## Bos taurus AP1S1 AP-1 complex subunit sigma-1A

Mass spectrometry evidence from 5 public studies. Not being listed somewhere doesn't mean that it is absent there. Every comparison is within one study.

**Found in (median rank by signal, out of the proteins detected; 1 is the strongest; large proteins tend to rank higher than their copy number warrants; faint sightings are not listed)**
  submandibular gland; #1300 of 3100 (1 study)
  kidney; #1900 of 5200 (1 study)
  soft palate epithelial cells (Bos taurus with Foot-and-mouth disease virus); #1500 of 2400 (1 study)
  granulosa cells; #2200 of 4100 (1 study)
  rumen epithelium; #2000 of 3000 (1 study)